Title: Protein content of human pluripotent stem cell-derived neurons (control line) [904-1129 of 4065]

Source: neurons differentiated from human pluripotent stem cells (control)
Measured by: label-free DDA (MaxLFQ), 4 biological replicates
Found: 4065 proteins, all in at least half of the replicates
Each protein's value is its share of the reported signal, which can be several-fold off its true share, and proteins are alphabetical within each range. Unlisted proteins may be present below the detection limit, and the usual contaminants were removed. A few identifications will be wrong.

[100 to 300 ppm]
{"gene": "ABCE1", "protein id": "P61221", "protein": "ATP-binding cassette sub-family E member 1"}
{"gene": "ABCF1", "protein id": "Q8NE71", "protein": "ATP-binding cassette sub-family F member 1"}
{"gene": "ABRACL", "protein id": "Q9P1F3", "protein": "Costars family protein ABRACL"}
{"gene": "ACAA2", "protein id": "P42765", "protein": "3-ketoacyl-CoA thiolase, mitochondrial"}
{"gene": "ACADVL", "protein id": "P49748", "protein": "Very long-chain specific acyl-CoA dehydrogenase, mitochondrial"}
{"gene": "ACAT1", "protein id": "P24752", "protein": "Acetyl-CoA acetyltransferase, mitochondrial"}
{"gene": "ACTR1B", "protein id": "P42025", "protein": "Beta-centractin"}
{"gene": "ADSL", "protein id": "P30566", "protein": "Adenylosuccinate lyase"}
{"gene": "AGK", "protein id": "Q53H12", "protein": "Acylglycerol kinase, mitochondrial"}
{"gene": "AHSA1", "protein id": "O95433", "protein": "Activator of 90 kDa heat shock protein ATPase homolog 1"}
{"gene": "AIFM1", "protein id": "O95831", "protein": "Apoptosis-inducing factor 1, mitochondrial"}
{"gene": "ANKFY1", "protein id": "Q9P2R3", "protein": "Rabankyrin-5"}
{"gene": "AP2A1", "protein id": "O95782", "protein": "AP-2 complex subunit alpha-1"}
{"gene": "AP2M1", "protein id": "Q96CW1", "protein": "AP-2 complex subunit mu"}
{"gene": "AP3D1", "protein id": "O14617", "protein": "AP-3 complex subunit delta-1"}
{"gene": "APLP1", "protein id": "P51693", "protein": "Amyloid beta precursor like protein 1"}
{"gene": "ARF4", "protein id": "P18085", "protein": "ADP-ribosylation factor 4"}
{"gene": "ARHGAP1", "protein id": "Q07960", "protein": "Rho GTPase-activating protein 1"}
{"gene": "ARHGAP21", "protein id": "Q5T5U3", "protein": "Rho GTPase-activating protein 21"}
{"gene": "ARHGAP35", "protein id": "Q9NRY4", "protein": "Rho GTPase-activating protein 35"}
{"gene": "ARHGEF2", "protein id": "Q92974", "protein": "Rho guanine nucleotide exchange factor 2"}
{"gene": "ARID1A", "protein id": "O14497", "protein": "AT-rich interactive domain-containing protein 1A"}
{"gene": "ARPC4", "protein id": "P59998", "protein": "Actin-related protein 2/3 complex subunit 4"}
{"gene": "ATP1B1", "protein id": "P05026", "protein": "Sodium/potassium-transporting ATPase subunit beta-1"}
{"gene": "ATP1B3", "protein id": "P54709", "protein": "Sodium/potassium-transporting ATPase subunit beta-3"}
{"gene": "ATP5PB", "protein id": "P24539", "protein": "ATP synthase peripheral stalk subunit b, mitochondrial"}
{"gene": "ATP5PD", "protein id": "O75947", "protein": "ATP synthase peripheral stalk subunit d, mitochondrial"}
{"gene": "ATP5PO", "protein id": "P48047", "protein": "ATP synthase peripheral stalk subunit OSCP, mitochondrial"}
{"gene": "BCR", "protein id": "P11274", "protein": "Breakpoint cluster region protein"}
{"gene": "BIN1", "protein id": "O00499", "protein": "Myc box-dependent-interacting protein 1"}
{"gene": "BLMH", "protein id": "Q13867", "protein": "Bleomycin hydrolase"}
{"gene": "BZW1", "protein id": "Q7L1Q6", "protein": "eIF5-mimic protein 2"}
{"gene": "BZW2", "protein id": "Q9Y6E2", "protein": "eIF5-mimic protein 1"}
{"gene": "CAD", "protein id": "P27708", "protein": "Multifunctional protein CAD"}
{"gene": "CADPS", "protein id": "Q9ULU8", "protein": "Calcium-dependent secretion activator 1"}
{"gene": "CALB1", "protein id": "P05937", "protein": "Calbindin"}
{"gene": "CAMK2D", "protein id": "Q13557", "protein": "Calcium/calmodulin-dependent protein kinase type II subunit delta"}
{"gene": "CAPNS1", "protein id": "P04632", "protein": "Calpain small subunit 1"}
{"gene": "CAT", "protein id": "P04040", "protein": "Catalase"}
{"gene": "CCAR1", "protein id": "Q8IX12", "protein": "Cell division cycle and apoptosis regulator protein 1"}
{"gene": "CD200", "protein id": "P41217", "protein": "OX-2 membrane glycoprotein"}
{"gene": "CDC42BPB", "protein id": "Q9Y5S2", "protein": "Serine/threonine-protein kinase MRCK beta"}
{"gene": "CHAMP1", "protein id": "Q96JM3", "protein": "Chromosome alignment-maintaining phosphoprotein 1"}
{"gene": "CHMP4B", "protein id": "Q9H444", "protein": "Charged multivesicular body protein 4b"}
{"gene": "CLASP2", "protein id": "O75122", "protein": "CLIP-associating protein 2"}
{"gene": "CNP", "protein id": "P09543", "protein": "2',3'-cyclic-nucleotide 3'-phosphodiesterase"}
{"gene": "CNTFR", "protein id": "P26992", "protein": "Ciliary neurotrophic factor receptor subunit alpha"}
{"gene": "CNTN1", "protein id": "Q12860", "protein": "Contactin-1"}
{"gene": "COPE", "protein id": "O14579", "protein": "Coatomer subunit epsilon"}
{"gene": "COPS3", "protein id": "Q9UNS2", "protein": "COP9 signalosome complex subunit 3"}
{"gene": "COPS4", "protein id": "Q9BT78", "protein": "COP9 signalosome complex subunit 4"}
{"gene": "CPNE1", "protein id": "Q99829", "protein": "Copine-1"}
{"gene": "CPSF2", "protein id": "Q9P2I0", "protein": "Cleavage and polyadenylation specificity factor subunit 2"}
{"gene": "CPSF7", "protein id": "Q8N684", "protein": "Cleavage and polyadenylation specificity factor subunit 7"}
{"gene": "CRYZ", "protein id": "Q08257", "protein": "Quinone oxidoreductase"}
{"gene": "CSTB", "protein id": "P04080", "protein": "Cystatin-B"}
{"gene": "CUL3", "protein id": "Q13618", "protein": "Cullin-3"}
{"gene": "CUTA", "protein id": "O60888", "protein": "Protein CutA"}
{"gene": "CYC1", "protein id": "P08574", "protein": "Cytochrome c1, heme protein, mitochondrial"}
{"gene": "CYRIB", "protein id": "Q9NUQ9", "protein": "CYFIP-related Rac1 interactor B"}
{"gene": "DDX19A", "protein id": "Q9NUU7", "protein": "ATP-dependent RNA helicase DDX19A"}
{"gene": "DDX42", "protein id": "Q86XP3", "protein": "ATP-dependent RNA helicase DDX42"}
{"gene": "DDX46", "protein id": "Q7L014", "protein": "Probable ATP-dependent RNA helicase DDX46"}
{"gene": "DECR1", "protein id": "Q16698", "protein": "2,4-dienoyl-CoA reductase [(3E)-enoyl-CoA-producing], mitochondrial"}
{"gene": "DEK", "protein id": "P35659", "protein": "Protein DEK"}
{"gene": "DKC1", "protein id": "O60832", "protein": "H/ACA ribonucleoprotein complex subunit DKC1"}
{"gene": "DLGAP4", "protein id": "Q9Y2H0", "protein": "Disks large-associated protein 4"}
{"gene": "DNAJB11", "protein id": "Q9UBS4", "protein": "DnaJ homolog subfamily B member 11"}
{"gene": "DNAJC5", "protein id": "Q9H3Z4", "protein": "DnaJ homolog subfamily C member 5"}
{"gene": "DNAJC7", "protein id": "Q99615", "protein": "DnaJ homolog subfamily C member 7"}
{"gene": "DNAJC8", "protein id": "O75937", "protein": "DnaJ homolog subfamily C member 8"}
{"gene": "DTD1", "protein id": "Q8TEA8", "protein": "D-aminoacyl-tRNA deacylase 1"}
{"gene": "DTYMK", "protein id": "P23919", "protein": "Thymidylate kinase"}
{"gene": "EDC4", "protein id": "Q6P2E9", "protein": "Enhancer of mRNA-decapping protein 4"}
{"gene": "EDF1", "protein id": "O60869", "protein": "Endothelial differentiation-related factor 1"}
{"gene": "EIF1", "protein id": "P41567", "protein": "Eukaryotic translation initiation factor 1"}
{"gene": "EIF3E", "protein id": "P60228", "protein": "Eukaryotic translation initiation factor 3 subunit E"}
{"gene": "EIF3G", "protein id": "O75821", "protein": "Eukaryotic translation initiation factor 3 subunit G"}
{"gene": "EIF3J", "protein id": "O75822", "protein": "Eukaryotic translation initiation factor 3 subunit J"}
{"gene": "EIF4E", "protein id": "P06730", "protein": "Eukaryotic translation initiation factor 4E"}
{"gene": "ELAVL3", "protein id": "Q14576", "protein": "ELAV-like protein 3"}
{"gene": "EMD", "protein id": "P50402", "protein": "Emerin"}
{"gene": "ERGIC1", "protein id": "Q969X5", "protein": "Endoplasmic reticulum-Golgi intermediate compartment protein 1"}
{"gene": "ETFB", "protein id": "P38117", "protein": "Electron transfer flavoprotein subunit beta"}
{"gene": "FARSA", "protein id": "Q9Y285", "protein": "Phenylalanine--tRNA ligase alpha subunit"}
{"gene": "FHL1", "protein id": "Q13642", "protein": "Four and a half LIM domains protein 1"}
{"gene": "FKBP2", "protein id": "P26885", "protein": "Peptidyl-prolyl cis-trans isomerase FKBP2"}
{"gene": "FUBP3", "protein id": "Q96I24", "protein": "Far upstream element-binding protein 3"}
{"gene": "FXR1", "protein id": "P51114", "protein": "RNA-binding protein FXR1"}
{"gene": "G6PD", "protein id": "P11413", "protein": "Glucose-6-phosphate 1-dehydrogenase"}
{"gene": "GDAP1", "protein id": "Q8TB36", "protein": "Ganglioside-induced differentiation-associated protein 1"}
{"gene": "GLG1", "protein id": "Q92896", "protein": "Golgi apparatus protein 1"}
{"gene": "GNAO1", "protein id": "P09471", "protein": "Guanine nucleotide-binding protein G(o) subunit alpha"}
{"gene": "GPHN", "protein id": "Q9NQX3", "protein": "Gephyrin"}
{"gene": "GPM6A", "protein id": "P51674", "protein": "Neuronal membrane glycoprotein M6-a"}
{"gene": "H2AX", "protein id": "P16104", "protein": "Histone H2AX"}
{"gene": "H3BN98", "protein id": "H3BN98", "protein": "40S ribosomal protein S15a"}
{"gene": "HDGFL3", "protein id": "Q9Y3E1", "protein": "Hepatoma-derived growth factor-related protein 3"}
{"gene": "HDHD2", "protein id": "Q9H0R4", "protein": "Haloacid dehalogenase-like hydrolase domain-containing protein 2"}
{"gene": "HIP1", "protein id": "O00291", "protein": "Huntingtin-interacting protein 1"}
{"gene": "HMGA1", "protein id": "P17096", "protein": "High mobility group protein HMG-I/HMG-Y"}
{"gene": "IDI1", "protein id": "Q13907", "protein": "Isopentenyl-diphosphate Delta-isomerase 1"}
{"gene": "IGF2BP2", "protein id": "Q9Y6M1", "protein": "Insulin-like growth factor 2 mRNA-binding protein 2"}
{"gene": "ITSN1", "protein id": "Q15811", "protein": "Intersectin-1"}
{"gene": "JPT2", "protein id": "Q9H910", "protein": "Jupiter microtubule associated homolog 2"}
{"gene": "KIF21A", "protein id": "Q7Z4S6", "protein": "Kinesin-like protein KIF21A"}
{"gene": "KIF2A", "protein id": "O00139", "protein": "Kinesin-like protein KIF2A"}
{"gene": "KLC4", "protein id": "Q9NSK0", "protein": "Kinesin light chain 4"}
{"gene": "LAP3", "protein id": "P28838", "protein": "Cytosol aminopeptidase"}
{"gene": "LBR", "protein id": "Q14739", "protein": "Delta(14)-sterol reductase LBR"}
{"gene": "LDHA", "protein id": "P00338", "protein": "L-lactate dehydrogenase A chain"}
{"gene": "LETM1", "protein id": "O95202", "protein": "Mitochondrial proton/calcium exchanger protein"}
{"gene": "LIN7A", "protein id": "O14910", "protein": "Protein lin-7 homolog A"}
{"gene": "LMAN1", "protein id": "P49257", "protein": "Protein ERGIC-53"}
{"gene": "LRPAP1", "protein id": "P30533", "protein": "Alpha-2-macroglobulin receptor-associated protein"}
{"gene": "LSS", "protein id": "P48449", "protein": "Lanosterol synthase"}
{"gene": "MAGED2", "protein id": "Q9UNF1", "protein": "Melanoma-associated antigen D2"}
{"gene": "MAP1S", "protein id": "Q66K74", "protein": "Microtubule-associated protein 1S"}
{"gene": "MAP2K2", "protein id": "P36507", "protein": "Dual specificity mitogen-activated protein kinase kinase 2"}
{"gene": "MAT2B", "protein id": "Q9NZL9", "protein": "Methionine adenosyltransferase 2 subunit beta"}
{"gene": "MCM2", "protein id": "P49736", "protein": "DNA replication licensing factor MCM2"}
{"gene": "MCM7", "protein id": "P33993", "protein": "DNA replication licensing factor MCM7"}
{"gene": "MEAK7", "protein id": "Q6P9B6", "protein": "MTOR-associated protein MEAK7"}
{"gene": "MOGS", "protein id": "Q13724", "protein": "Mannosyl-oligosaccharide glucosidase"}
{"gene": "MSH6", "protein id": "P52701", "protein": "DNA mismatch repair protein Msh6"}
{"gene": "MTDH", "protein id": "Q86UE4", "protein": "Protein LYRIC"}
{"gene": "MYO1B", "protein id": "O43795", "protein": "Unconventional myosin-Ib"}
{"gene": "MYO6", "protein id": "Q9UM54", "protein": "Unconventional myosin-VI"}
{"gene": "NACA", "protein id": "E9PAV3", "protein": "Nascent polypeptide-associated complex subunit alpha, muscle-specific form"}
{"gene": "NDUFS1", "protein id": "P28331", "protein": "NADH-ubiquinone oxidoreductase 75 kDa subunit, mitochondrial"}
{"gene": "NEO1", "protein id": "Q92859", "protein": "Neogenin"}
{"gene": "NHLRC2", "protein id": "Q8NBF2", "protein": "NHL repeat-containing protein 2"}
{"gene": "NUDT21", "protein id": "O43809", "protein": "Cleavage and polyadenylation specificity factor subunit 5"}
{"gene": "NUDT5", "protein id": "Q9UKK9", "protein": "ADP-sugar pyrophosphatase"}
{"gene": "NXF1", "protein id": "Q9UBU9", "protein": "Nuclear RNA export factor 1"}
{"gene": "OGDH", "protein id": "Q02218", "protein": "2-oxoglutarate dehydrogenase complex component E1"}
{"gene": "OGT", "protein id": "O15294", "protein": "UDP-N-acetylglucosamine--peptide N-acetylglucosaminyltransferase 110 kDa subunit"}
{"gene": "OSBPL8", "protein id": "Q9BZF1", "protein": "Oxysterol-binding protein-related protein 8"}
{"gene": "OXSR1", "protein id": "O95747", "protein": "Serine/threonine-protein kinase OSR1"}
{"gene": "PABPN1", "protein id": "Q86U42", "protein": "Polyadenylate-binding protein 2"}
{"gene": "PC", "protein id": "P11498", "protein": "Pyruvate carboxylase, mitochondrial"}
{"gene": "PDAP1", "protein id": "Q13442", "protein": "28 kDa heat- and acid-stable phosphoprotein"}
{"gene": "PDCD5", "protein id": "O14737", "protein": "Programmed cell death protein 5"}
{"gene": "PEPD", "protein id": "P12955", "protein": "Xaa-Pro dipeptidase"}
{"gene": "PFDN1", "protein id": "O60925", "protein": "Prefoldin subunit 1"}
{"gene": "PFDN2", "protein id": "Q9UHV9", "protein": "Prefoldin subunit 2"}
{"gene": "PHPT1", "protein id": "Q9NRX4", "protein": "14 kDa phosphohistidine phosphatase"}
{"gene": "PLIN3", "protein id": "O60664", "protein": "Perilipin-3"}
{"gene": "POLR2A", "protein id": "P24928", "protein": "DNA-directed RNA polymerase II subunit RPB1"}
{"gene": "POTEE", "protein id": "Q6S8J3", "protein": "POTE ankyrin domain family member E"}
{"gene": "PPM1A", "protein id": "P35813", "protein": "Protein phosphatase 1A"}
{"gene": "PPP2R2A", "protein id": "P63151", "protein": "Serine/threonine-protein phosphatase 2A 55 kDa regulatory subunit B alpha isoform"}
{"gene": "PPP2R5D", "protein id": "Q14738", "protein": "Serine/threonine-protein phosphatase 2A 56 kDa regulatory subunit delta isoform"}
{"gene": "PPP3CA", "protein id": "Q08209", "protein": "Protein phosphatase 3 catalytic subunit alpha"}
{"gene": "PPP3R1", "protein id": "P63098", "protein": "Calcineurin subunit B type 1"}
{"gene": "PPP6R3", "protein id": "Q5H9R7", "protein": "Serine/threonine-protein phosphatase 6 regulatory subunit 3"}
{"gene": "PRCP", "protein id": "P42785", "protein": "Lysosomal Pro-X carboxypeptidase"}
{"gene": "PRMT1", "protein id": "Q99873", "protein": "Protein arginine N-methyltransferase 1"}
{"gene": "PRR36", "protein id": "Q9H6K5", "protein": "Proline-rich protein 36"}
{"gene": "PRRC2C", "protein id": "Q9Y520", "protein": "Protein PRRC2C"}
{"gene": "PSMB6", "protein id": "P28072", "protein": "Proteasome subunit beta type-6"}
{"gene": "RAB5C", "protein id": "P51148", "protein": "Ras-related protein Rab-5C"}
{"gene": "RAB6A", "protein id": "P20340", "protein": "Ras-related protein Rab-6A"}
{"gene": "RABEP1", "protein id": "Q15276", "protein": "Rab GTPase-binding effector protein 1"}
{"gene": "RAP1GDS1", "protein id": "P52306", "protein": "Rap1 GTPase-GDP dissociation stimulator 1"}
{"gene": "RBM10", "protein id": "P98175", "protein": "RNA-binding protein 10"}
{"gene": "RCC1", "protein id": "P18754", "protein": "Regulator of chromosome condensation"}
{"gene": "RPA1", "protein id": "P27694", "protein": "Replication protein A 70 kDa DNA-binding subunit"}
{"gene": "RPL13A/RPL13AP3", "protein id": "P40429", "protein": "Large ribosomal subunit protein uL13"}
{"gene": "RPL22", "protein id": "P35268", "protein": "Large ribosomal subunit protein eL22"}
{"gene": "RPL24", "protein id": "P83731", "protein": "Large ribosomal subunit protein eL24"}
{"gene": "RPL28", "protein id": "P46779", "protein": "Large ribosomal subunit protein eL28"}
{"gene": "RPS10", "protein id": "P46783", "protein": "Small ribosomal subunit protein eS10"}
{"gene": "RPS28", "protein id": "P62857", "protein": "Small ribosomal subunit protein eS28"}
{"gene": "SART1", "protein id": "O43290", "protein": "U4/U6.U5 tri-snRNP-associated protein 1"}
{"gene": "SCARB2", "protein id": "Q14108", "protein": "Lysosome membrane protein 2"}
{"gene": "SCP2", "protein id": "P22307", "protein": "Sterol carrier protein 2"}
{"gene": "SCRIB", "protein id": "Q14160", "protein": "Protein scribble homolog"}
{"gene": "SEC22B", "protein id": "O75396", "protein": "Vesicle-trafficking protein SEC22b"}
{"gene": "SEC24C", "protein id": "P53992", "protein": "Protein transport protein Sec24C"}
{"gene": "SEPTIN5", "protein id": "Q99719", "protein": "Septin-5"}
{"gene": "SEPTIN6", "protein id": "Q14141", "protein": "Septin-6"}
{"gene": "SF3A2", "protein id": "Q15428", "protein": "Splicing factor 3A subunit 2"}
{"gene": "SH3PXD2B", "protein id": "A1X283", "protein": "SH3 and PX domain-containing protein 2B"}
{"gene": "SLC25A24", "protein id": "Q6NUK1", "protein": "Mitochondrial adenyl nucleotide antiporter SLC25A24"}
{"gene": "SLC3A2", "protein id": "P08195", "protein": "Amino acid transporter heavy chain SLC3A2"}
{"gene": "SMARCC1", "protein id": "Q92922", "protein": "SWI/SNF complex subunit SMARCC1"}
{"gene": "SNCA", "protein id": "P37840", "protein": "Alpha-synuclein"}
{"gene": "SNCG", "protein id": "O76070", "protein": "Gamma-synuclein"}
{"gene": "SNU13", "protein id": "P55769", "protein": "NHP2-like protein 1"}
{"gene": "SON", "protein id": "P18583", "protein": "Protein SON"}
{"gene": "SPAG9", "protein id": "O60271", "protein": "C-Jun-amino-terminal kinase-interacting protein 4"}
{"gene": "SPCS2", "protein id": "Q15005", "protein": "Signal peptidase complex subunit 2"}
{"gene": "SRP68", "protein id": "Q9UHB9", "protein": "Signal recognition particle subunit SRP68"}
{"gene": "SRSF10", "protein id": "O75494", "protein": "Serine/arginine-rich splicing factor 10"}
{"gene": "STOML2", "protein id": "Q9UJZ1", "protein": "Stomatin-like protein 2, mitochondrial"}
{"gene": "STRBP", "protein id": "Q96SI9", "protein": "Spermatid perinuclear RNA-binding protein"}
{"gene": "STX7", "protein id": "O15400", "protein": "Syntaxin-7"}
{"gene": "SUCLA2", "protein id": "Q9P2R7", "protein": "Succinate--CoA ligase [ADP-forming] subunit beta, mitochondrial"}
{"gene": "SUCLG1", "protein id": "P53597", "protein": "Succinate--CoA ligase [ADP/GDP-forming] subunit alpha, mitochondrial"}
{"gene": "SYT1", "protein id": "P21579", "protein": "Synaptotagmin-1"}
{"gene": "TECR", "protein id": "Q9NZ01", "protein": "Very-long-chain enoyl-CoA reductase"}
{"gene": "TFAM", "protein id": "Q00059", "protein": "Transcription factor A, mitochondrial"}
{"gene": "TMOD3", "protein id": "Q9NYL9", "protein": "Tropomodulin-3"}
{"gene": "TMSB15B/TMSB15A", "protein id": "P0CG35", "protein": "Thymosin beta-15B"}
{"gene": "TOMM70", "protein id": "O94826", "protein": "Mitochondrial import receptor subunit TOM70"}
{"gene": "TPD52L2", "protein id": "O43399", "protein": "Tumor protein D54"}
{"gene": "TPM1", "protein id": "P09493", "protein": "Tropomyosin alpha-1 chain"}
{"gene": "TPPP3", "protein id": "Q9BW30", "protein": "Tubulin polymerization-promoting protein family member 3"}
{"gene": "TRAP1", "protein id": "Q12931", "protein": "Heat shock protein 75 kDa, mitochondrial"}
{"gene": "TTLL12", "protein id": "Q14166", "protein": "Tubulin--tyrosine ligase-like protein 12"}
{"gene": "TXNRD1", "protein id": "Q16881", "protein": "Thioredoxin reductase 1, cytoplasmic"}
{"gene": "U2AF1", "protein id": "Q01081", "protein": "Splicing factor U2AF 35 kDa subunit"}
{"gene": "UBE2O", "protein id": "Q9C0C9", "protein": "(E3-independent) E2 ubiquitin-conjugating enzyme"}
{"gene": "UBQLN2", "protein id": "Q9UHD9", "protein": "Ubiquilin-2"}
{"gene": "UBR4", "protein id": "Q5T4S7", "protein": "E3 ubiquitin-protein ligase UBR4"}
{"gene": "UPF1", "protein id": "Q92900", "protein": "Regulator of nonsense transcripts 1"}
{"gene": "UQCRFS1/UQCRFS1P1", "protein id": "P47985", "protein": "Cytochrome b-c1 complex subunit Rieske, mitochondrial"}
{"gene": "VDAC3", "protein id": "Q9Y277", "protein": "Non-selective voltage-gated ion channel VDAC3"}
{"gene": "VGF", "protein id": "O15240", "protein": "Neurosecretory protein VGF"}
{"gene": "VPS4A", "protein id": "Q9UN37", "protein": "Vacuolar protein sorting-associated protein 4A"}
{"gene": "WDR47", "protein id": "O94967", "protein": "WD repeat-containing protein 47"}
{"gene": "XPNPEP1", "protein id": "Q9NQW7", "protein": "Xaa-Pro aminopeptidase 1"}
{"gene": "YKT6", "protein id": "O15498", "protein": "Synaptobrevin homolog YKT6"}
{"gene": "ZNF638", "protein id": "Q14966", "protein": "Zinc finger protein 638"}
{"gene": "ZYX", "protein id": "Q15942", "protein": "Zyxin"}